## gamma-Glu-Val-Gly

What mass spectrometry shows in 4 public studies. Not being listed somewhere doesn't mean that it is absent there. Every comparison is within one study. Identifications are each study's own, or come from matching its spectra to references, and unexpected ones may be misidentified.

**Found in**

- latex (Hevea brasiliensis); 1 study
- IMR-90 cells (Homo sapiens); 1 study
- small intestine contents (Mus musculus); 1 study
- blood plasma (Mus musculus); 1 study